**vwa8 (von Willebrand factor A domain-containing protein 8) in Danio rerio**

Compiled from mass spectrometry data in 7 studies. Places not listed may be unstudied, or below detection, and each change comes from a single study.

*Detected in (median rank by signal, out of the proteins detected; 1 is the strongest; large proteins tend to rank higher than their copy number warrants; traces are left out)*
- liver: rank 450 of 5200 (1 study)
- sperm: rank 530 of 4700 (1 study)
- ventricle: rank 700 of 5000 (1 study)
- atrium: rank 1000 of 5300 (1 study)
- embryo: rank 2100 of 7700 (1 study)
- larva: rank 3100 of 6000 (1 study)
- larval trunk: rank 3800 of 6800 (1 study)
- PAC2 cells: rank 4100 of 6400 (1 study)